Title: Protein inventory of Douglas fir (Pseudotsuga menziesii) needles (1 to 227 of 2727)

Needles were collected in spring from Douglas fir, a conifer grown widely for timber, and their total protein was extracted and analysed by label-free shotgun proteomics. Proteins were identified against predicted gene models from the Douglas fir genome, so names are homology-based annotations from other plants.

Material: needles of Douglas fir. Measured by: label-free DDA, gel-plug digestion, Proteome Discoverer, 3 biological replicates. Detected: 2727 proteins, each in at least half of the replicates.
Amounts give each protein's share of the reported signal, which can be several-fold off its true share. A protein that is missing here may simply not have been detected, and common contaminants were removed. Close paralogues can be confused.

* PSME_00018823-RA (ribulose-1,5-bisphosphate carboxylase/oxygenase large subunit (chloroplast))	120000 ppm
* PSME_00018769-RA (ribulose 1,5-bisphosphate carboxylase/oxygenase large subunit)	86000 ppm
* PSME_00003758-RA (ribulose 1,5-bisphosphate carboxylase/oxygenase large subunit (chloroplast))	60000 ppm
* PSME_00039147-RA (ribulose bisphosphate carboxylase/oxygenase activase, chloroplastic isoform X1)	39000 ppm
* PSME_00031011-RA (ribulose bisphosphate carboxylase small chain, chloroplastic-like)	26000 ppm
* PSME_00004940-RA (stromal 70 kDa heat shock-related protein, chloroplastic-like)	17000 ppm
* PSME_00042641-RA (fructose-bisphosphate aldolase 1, chloroplastic-like)	11000 ppm
* PSME_00039005-RA (oxygen-evolving enhancer protein 3-2, chloroplastic-like)	10000 ppm
* PSME_00013348-RA (O2 evolving complex 33kD family protein)	10000 ppm
* PSME_00003538-RA (oxygen-evolving enhancer protein 2, chloroplastic)	8800 ppm
* PSME_00042167-RA (transketolase, chloroplastic)	7400 ppm
* PSME_00009045-RA (hypersensitive-induced response protein 1)	7200 ppm
* PSME_00050407-RA (ribulose bisphosphate carboxylase small chain, chloroplastic-like)	7000 ppm
* PSME_00013040-RA (ATP synthase subunit beta, mitochondrial)	6900 ppm
* PSME_00029563-RA (ATP synthase CF1 alpha chain (chloroplast))	6600 ppm
* PSME_00042401-RA (phosphoglycerate kinase, chloroplastic)	6400 ppm
* PSME_00037903-RA (Carbonic anhydrase 2, CA2 isoform 1)	6100 ppm
* PSME_00018249-RA (glycine dehydrogenase (decarboxylating), mitochondrial)	5700 ppm
* PSME_00021336-RA (CF1 beta subunit of ATP synthase (chloroplast))	5500 ppm
* PSME_00004883-RA (carbonic anhydrase 2-like)	5500 ppm
* PSME_00047569-RA (glucan endo-1,3-beta-glucosidase-like)	5400 ppm
* PSME_00015103-RA (photosystem I reaction center subunit II, chloroplastic-like)	5300 ppm
* PSME_00032055-RA (glyceraldehyde-3-phosphate dehydrogenase A, chloroplastic-like)	5000 ppm
* PSME_00018770-RA (ATP synthase CF1 beta chain (chloroplast))	4900 ppm
* PSME_00026033-RA (glyceraldehyde-3-phosphate dehydrogenase B, chloroplastic)	4800 ppm
* PSME_00014614-RA (glutamine synthetase cytosolic isozyme)	4700 ppm
* PSME_00015002-RA (serine hydroxymethyltransferase, mitochondrial)	4400 ppm
* PSME_00037194-RA (peroxiredoxin Q, chloroplastic)	4400 ppm
* PSME_00011278-RA (sedoheptulose-1,7-bisphosphatase, chloroplastic)	4000 ppm
* PSME_00039689-RA (malate dehydrogenase)	3900 ppm
* PSME_00054524-RA (chlorophyll a-b binding protein 151, chloroplastic)	3900 ppm
* PSME_00019185-RA (ferredoxin--NADP reductase, leaf isozyme, chloroplastic)	3800 ppm
* PSME_00046146-RA (tryptophan synthase beta chain 1)	3700 ppm
* PSME_00043539-RA (plastid-lipid-associated protein, chloroplastic-like)	3600 ppm
* PSME_00016027-RA (peroxidase 12)	3600 ppm
* PSME_00002414-RA (major allergen Pru ar 1)	3400 ppm
* PSME_00012089-RA (phospholipase D alpha 1-like)	3300 ppm
* PSME_00044050-RA (peptidyl-prolyl cis-trans isomerase)	3300 ppm
* PSME_00046263-RA (probable E3 ubiquitin-protein ligase ARI2)	3000 ppm
* PSME_00018464-RA (malate dehydrogenase)	2900 ppm
* PSME_00015054-RA (ATP-dependent zinc metalloprotease FTSH, chloroplastic)	2900 ppm
* PSME_00056206-RA (photosystem I reaction center subunit III, chloroplastic)	2900 ppm
* PSME_00009972-RA (glyceraldehyde-3-phosphate dehydrogenase, cytosolic)	2800 ppm
* PSME_00008602-RA (elongation factor TuB, chloroplastic)	2700 ppm
* PSME_00032906-RA (20 kDa chaperonin, chloroplastic)	2500 ppm
* PSME_00000091-RA (dihydrolipoyl dehydrogenase, mitochondrial-like)	2500 ppm
* PSME_00011716-RA (phenylalanine ammonia-lyase)	2500 ppm
* PSME_00025463-RA (peptidyl-prolyl cis-trans isomerase CYP20-2, chloroplastic)	2400 ppm
* PSME_00040861-RA (superoxide dismutase)	2400 ppm
* PSME_00037309-RA (40S ribosomal protein S5)	2300 ppm
* PSME_00027664-RA (fructose-1,6-bisphosphatase, chloroplastic)	2300 ppm
* PSME_00036862-RA (thaumatin-like protein 1)	2200 ppm
* PSME_00011955-RA (enolase 2)	2200 ppm
* PSME_00027596-RA (chlorophyll a-b binding protein 8, chloroplastic)	2000 ppm
* PSME_00036597-RA (ATP-dependent Clp protease ATP-binding subunit clpA homolog CD4B, chloroplastic)	2000 ppm
* PSME_00013947-RA (hsp70-Hsp90 organizing protein 3)	2000 ppm
* PSME_00014796-RA (ribulose bisphosphate carboxylase/oxygenase activase, chloroplastic-like isoform X1)	2000 ppm
* PSME_00049252-RA (porin family protein)	1900 ppm
* PSME_00045363-RA (chlorophyll a-b binding protein 6, chloroplastic-like)	1900 ppm
* PSME_00014591-RA (chlorophyll a-b binding protein CP26, chloroplastic)	1900 ppm
* PSME_00009575-RA (betaine aldehyde dehydrogenase 2-like)	1800 ppm
* PSME_00032446-RA (photosystem II 22 kDa protein, chloroplastic-like)	1800 ppm
* PSME_00001495-RA (malate dehydrogenase, glyoxysomal)	1800 ppm
* PSME_00009938-RA (catalase isozyme 1-like)	1700 ppm
* PSME_00021883-RA (probable aldo-keto reductase 4)	1700 ppm
* PSME_00013463-RA (28 kDa ribonucleoprotein, chloroplastic-like)	1700 ppm
* PSME_00050402-RA (2-methylene-furan-3-one reductase)	1700 ppm
* PSME_00055207-RA (heat shock cognate 70 kDa protein 2-like)	1600 ppm
* PSME_00020262-RA (histone H3.2)	1600 ppm
* PSME_00013765-RA (aldehyde dehydrogenase family 2 member B4, mitochondrial-like)	1600 ppm
* PSME_00001882-RA (chloroplast stem-loop binding protein of 41 kDa b, chloroplastic isoform X2)	1600 ppm
* PSME_00050341-RA (photosystem I reaction center subunit VI, chloroplastic)	1600 ppm
* PSME_00032016-RA (major allergen Pru ar 1)	1600 ppm
* PSME_00002336-RA (L-ascorbate peroxidase 2)	1600 ppm
* PSME_00055738-RA (pathogenesis-related protein 5-like)	1500 ppm
* PSME_00003738-RA (ATP-dependent zinc metalloprotease FTSH 2)	1500 ppm
* PSME_00014088-RA (ATP synthase CF1 alpha subunit (chloroplast) (chloroplast))	1500 ppm
* PSME_00021393-RA	1500 ppm
* PSME_00003121-RA (granule-bound starch synthase 1, chloroplastic/amyloplastic-like isoform X3)	1500 ppm
* PSME_00019895-RA (malate dehydrogenase, mitochondrial-like)	1500 ppm
* PSME_00015394-RA (glyceraldehyde-3-phosphate dehydrogenase GAPCP2, chloroplastic)	1400 ppm
* PSME_00036730-RA (glutamate dehydrogenase 1)	1400 ppm
* PSME_00017647-RA (cysteine synthase, chloroplastic/chromoplastic-like isoform X1)	1400 ppm
* PSME_00032340-RA (WEB family protein At5g55860)	1400 ppm
* PSME_00003195-RA (photosystem II 44 kDa protein (chloroplast))	1400 ppm
* PSME_00021882-RA (auxin-induced protein PCNT115-like isoform X1)	1400 ppm
* PSME_00031945-RA (NAD(P)-binding rossmann-fold protein)	1400 ppm
* PSME_00005953-RA (serine hydroxymethyltransferase, mitochondrial)	1400 ppm
* PSME_00010042-RA (antifungal protein ginkbilobin-2-like)	1400 ppm
* PSME_00004229-RA (ferredoxin-dependent glutamate synthase 1, chloroplastic/mitochondrial-like)	1400 ppm
* PSME_00052834-RA (malate dehydrogenase, chloroplastic-like isoform X1)	1400 ppm
* PSME_00007880-RA (phosphoribulokinase, chloroplastic)	1300 ppm
* PSME_00025791-RA (triosephosphate isomerase, chloroplastic)	1300 ppm
* PSME_00056454-RA (chlorophyll a-b binding protein of LHCII type 1-like)	1300 ppm
* PSME_00033903-RA (L-ascorbate peroxidase, cytosolic)	1300 ppm
* PSME_00002671-RA (60S ribosomal protein L23a-like)	1300 ppm
* PSME_00005952-RA (serine hydroxymethyltransferase, mitochondrial)	1300 ppm
* PSME_00034797-RA (glycine cleavage system H protein, mitochondrial-like)	1300 ppm
* PSME_00017936-RA (dihydrolipoyllysine-residue acetyltransferase component 2 of pyruvate dehydrogenase complex, mitochondrial-like isoform X2)	1300 ppm
* PSME_00031268-RA (aspartic proteinase nepenthesin-2)	1200 ppm
* PSME_00009870-RA (aspartate aminotransferase, chloroplastic)	1200 ppm
* PSME_00005255-RA (ribulose-phosphate 3-epimerase, chloroplastic)	1200 ppm
* PSME_00036395-RA (NADP-dependent glyceraldehyde-3-phosphate dehydrogenase-like)	1200 ppm
* PSME_00045787-RA (mitochondrial carnitine/acylcarnitine carrier-like protein)	1200 ppm
* PSME_00010533-RA (60S ribosomal protein L18-2-like)	1200 ppm
* PSME_00001072-RA (alcohol dehydrogenase-like)	1200 ppm
* PSME_00029388-RA (probable aldo-keto reductase 4)	1200 ppm
* PSME_00033571-RA (glutamate--glyoxylate aminotransferase 1)	1200 ppm
* PSME_00002475-RA (cytochrome b6-f complex iron-sulfur subunit 2, chloroplastic)	1200 ppm
* PSME_00019501-RA (mitochondrial outer membrane protein porin of 36 kDa)	1200 ppm
* PSME_00037764-RA (peptidyl-prolyl cis-trans isomerase)	1200 ppm
* PSME_00047616-RA (glutaredoxin)	1200 ppm
* PSME_00040346-RA (probable histone H2A.5)	1100 ppm
* PSME_00039826-RA (probable fructose-bisphosphate aldolase 3, chloroplastic)	1100 ppm
* PSME_00015941-RA (glutathione S-transferase DHAR2-like)	1100 ppm
* PSME_00002559-RA (heat shock protein 83)	1100 ppm
* PSME_00016801-RA (mitochondrial dicarboxylate/tricarboxylate transporter DTC)	1000 ppm
* PSME_00009882-RA (glucose-6-phosphate 1-dehydrogenase, cytoplasmic isoform)	1000 ppm
* PSME_00014106-RA (chaperone protein ClpB3, chloroplastic isoform X2)	1000 ppm
* PSME_00000058-RA (chaperonin 60 subunit beta 2, chloroplastic isoform X2)	1000 ppm
* PSME_00007666-RA (40S ribosomal protein S20-2-like)	1000 ppm
* PSME_00013238-RA (phosphoglucomutase, cytoplasmic 2)	980 ppm
* PSME_00000846-RA (D-3-phosphoglycerate dehydrogenase 1, chloroplastic)	970 ppm
* PSME_00007932-RA (presequence protease 1, chloroplastic/mitochondrial)	950 ppm
* PSME_00033711-RA (triosephosphate isomerase, chloroplastic)	940 ppm
* PSME_00022411-RA (not_annotated)	920 ppm
* PSME_00006683-RA (caffeic acid 3-O-methyltransferase)	910 ppm
* PSME_00007963-RA (glycerate dehydrogenase isoform X1)	900 ppm
* PSME_00021394-RA	890 ppm
* PSME_00000001-RA (Superoxide dismutase)	870 ppm
* PSME_00026767-RA (glutamine synthetase cytosolic isozyme 1)	870 ppm
* PSME_00019197-RA (acid phosphatase 1-like)	860 ppm
* PSME_00014646-RA (KH domain-containing protein At4g18375)	860 ppm
* PSME_00015562-RA (nucleoside diphosphate kinase 3-like)	860 ppm
* PSME_00037808-RA (mitochondrial outer membrane protein porin of 34 kDa)	850 ppm
* PSME_00021857-RA (photosystem I P700 apoprotein A1 (chloroplast))	850 ppm
* PSME_00015243-RA (ATP synthase CF1 epsilon chain (chloroplast))	850 ppm
* PSME_00040849-RA (ATP synthase F1 subunit 1 (mitochondrion))	850 ppm
* PSME_00051002-RA (7-deoxyloganetin glucosyltransferase-like)	830 ppm
* PSME_00012536-RA (glutamate-1-semialdehyde 2,1-aminomutase, chloroplastic)	830 ppm
* PSME_00017765-RA (1,4-dihydroxy-2-naphthoyl-CoA synthase, peroxisomal isoform X1)	820 ppm
* PSME_00018575-RA (KH domain-containing protein At4g18375)	820 ppm
* PSME_00005196-RA (catalase isozyme 1-like)	810 ppm
* PSME_00053040-RA (60S ribosomal L12-like protein)	810 ppm
* PSME_00007930-RA (zinc metalloprotease, putative)	810 ppm
* PSME_00027296-RA (ATP-dependent Clp protease proteolytic subunit 5, chloroplastic-like isoform X1)	790 ppm
* PSME_00017374-RA (glucan endo-1,3-beta-glucosidase-like)	790 ppm
* PSME_00000339-RA (60S ribosomal protein L11-1-like)	790 ppm
* PSME_00006291-RA (adenylate kinase 4)	780 ppm
* PSME_00007962-RA (glycerate dehydrogenase isoform X2)	770 ppm
* PSME_00002345-RA (aspartate aminotransferase, mitochondrial)	770 ppm
* PSME_00011579-RA (50S ribosomal protein L5, chloroplastic)	770 ppm
* PSME_00037374-RA (glucan endo-1,3-beta-glucosidase-like)	770 ppm
* PSME_00023023-RA (2,3-bisphosphoglycerate-independent phosphoglycerate mutase)	770 ppm
* PSME_00023602-RA (fructose-1,6-bisphosphatase, cytosolic)	760 ppm
* PSME_00052718-RA (photosystem II 10 kDa polypeptide, chloroplastic)	750 ppm
* PSME_00021405-RA (uridylyltransferase-related family protein)	750 ppm
* PSME_00049840-RA (heat shock protein 90-2-like)	740 ppm
* PSME_00010622-RA (formin-like protein 20)	740 ppm
* PSME_00015044-RA (universal stress protein A-like protein)	740 ppm
* PSME_00046007-RA (alpha-1,4-glucan-protein synthase)	740 ppm
* PSME_00028204-RA (3-demethylubiquinone-9 3-methyltransferase domain protein)	740 ppm
* PSME_00019422-RA (33 kDa ribonucleoprotein, chloroplastic)	740 ppm
* PSME_00022861-RA (lysM and putative peptidoglycan-binding domain-containing protein 2-like)	730 ppm
* PSME_00014373-RA (thiol protease aleurain-like)	720 ppm
* PSME_00001068-RA (fumarylacetoacetase-like)	720 ppm
* PSME_00050084-RA (60S ribosomal protein L9)	710 ppm
* PSME_00042690-RA (calcium sensing receptor, chloroplastic)	710 ppm
* PSME_00002140-RA (actin)	710 ppm
* PSME_00017103-RA	700 ppm
* PSME_00035173-RA (protein TIC 62, chloroplastic)	690 ppm
* PSME_00018788-RA (protochlorophyllide reductase)	690 ppm
* PSME_00034975-RA (enhanced disease susceptibility protein)	690 ppm
* PSME_00005905-RA (serine carboxypeptidase-like protein)	690 ppm
* PSME_00055952-RA (chloroplast stem-loop binding protein of 41 kDa a, chloroplastic)	680 ppm
* PSME_00033216-RA (glucose-1-phosphate adenylyltransferase)	680 ppm
* PSME_00009233-RA (superoxide dismutase)	680 ppm
* PSME_00019022-RA (cysteine synthase)	670 ppm
* PSME_00031225-RA (mitochondrial aldehyde dehydrogenase family protein)	670 ppm
* PSME_00011984-RA (40S ribosomal protein S18 isoform X1)	670 ppm
* PSME_00044294-RA (60S acidic ribosomal protein P0-like)	660 ppm
* PSME_00017404-RA (germin-like protein subfamily 2 member 1)	660 ppm
* PSME_00006535-RA	660 ppm
* PSME_00008453-RA (heat shock 70 kDa protein-like)	650 ppm
* PSME_00056511-RA (aspartic proteinase nepenthesin-1-like)	650 ppm
* PSME_00035279-RA (bifunctional L-3-cyanoalanine synthase/cysteine synthase 2, mitochondrial isoform X1)	650 ppm
* PSME_00007815-RA (30S ribosomal protein 2, chloroplastic)	650 ppm
* PSME_00016809-RA (pyruvate dehydrogenase E1 component subunit alpha, mitochondrial)	640 ppm
* PSME_00037375-RA (glucan endo-1,3-beta-glucosidase-like)	640 ppm
* PSME_00026950-RA (acetyl-CoA acetyltransferase, cytosolic 1)	640 ppm
* PSME_00027090-RA (dihydrolipoyllysine-residue succinyltransferase component of 2-oxoglutarate dehydrogenase complex 2, mitochondrial)	640 ppm
* PSME_00007928-RA (presequence protease 2, chloroplastic/mitochondrial-like isoform X2)	640 ppm
* PSME_00024504-RA (60S ribosomal protein L22-2)	640 ppm
* PSME_00044321-RA (isoflavone reductase-like protein)	640 ppm
* PSME_00001565-RA (probable phospholipid hydroperoxide glutathione peroxidase)	630 ppm
* PSME_00019162-RA (probable L-ascorbate peroxidase 6, chloroplastic isoform X1)	620 ppm
* PSME_00049361-RA (peroxidase 12-like)	620 ppm
* PSME_00014266-RA (protein disulfide-isomerase like 2-1)	620 ppm
* PSME_00002055-RA (pyruvate dehydrogenase E1 component subunit beta-2, mitochondrial)	620 ppm
* PSME_00036731-RA (purple acid phosphatase 4-like)	610 ppm
* PSME_00000452-RA (alcohol dehydrogenase class-3)	610 ppm
* PSME_00051045-RA (aspartate aminotransferase, chloroplastic isoform X1)	610 ppm
* PSME_00030801-RA (glycine-rich RNA-binding protein GRP1A-like)	610 ppm
* PSME_00032099-RA (catalase isozyme 1-like)	610 ppm
* PSME_00043108-RA (eukaryotic translation elongation factor, putative)	610 ppm
* PSME_00039819-RA (stress-related protein-like)	610 ppm
* PSME_00031944-RA (not_annotated)	600 ppm
* PSME_00014087-RA (photosystem II 47 kDa protein (chloroplast))	600 ppm
* PSME_00005336-RA (dynamin-2A-like)	590 ppm
* PSME_00000209-RA (ATP-citrate synthase beta chain protein 2)	590 ppm
* PSME_00006788-RA (expansin-A8-like)	580 ppm
* PSME_00004273-RA (20 kDa chaperonin, chloroplastic-like)	580 ppm
* PSME_00048322-RA (histone deacetylase complex subunit SAP18)	570 ppm
* PSME_00024224-RA (2-methylene-furan-3-one reductase-like)	570 ppm
* PSME_00019500-RA (aspartic proteinase A1-like)	570 ppm
* PSME_00055102-RA (probable S-adenosylmethionine-dependent methyltransferase At5g38100)	570 ppm
* PSME_00034257-RA (UDP-glycosyltransferase 86A1-like)	570 ppm
* PSME_00000728-RA (Proteasome subunit beta type-6)	570 ppm
* PSME_00050490-RA (photosystem I reaction center subunit IV, chloroplastic-like)	570 ppm
* PSME_00004028-RA (NAD(P)-binding rossmann-fold protein)	560 ppm
* PSME_00032758-RA (glutathione reductase, chloroplastic)	560 ppm
* PSME_00010844-RA (mitochondrial-processing peptidase subunit alpha-like)	550 ppm
* PSME_00010184-RA (triosphosphate isomerase-like protein)	550 ppm
* PSME_00017116-RA (lipase-like PAD4)	550 ppm
* PSME_00032107-RA (probable ADP-ribosylation factor GTPase-activating protein AGD5 isoform X1)	550 ppm
* PSME_00042042-RA (plastid lipid-associated protein 3, chloroplastic-like)	550 ppm
* PSME_00010293-RA (apolipoprotein D)	540 ppm

Photosynthesis dominates the top of the list: several RuBisCO large-subunit models lead, followed by RuBisCO activase, the small subunit, oxygen-evolving enhancer proteins of photosystem II and Calvin-cycle enzymes such as transketolase, sedoheptulose-1,7-bisphosphatase and chloroplast GAPDH. Photorespiratory enzymes (mitochondrial glycine dehydrogenase and serine hydroxymethyltransferase) also rank high, as expected for a leaf.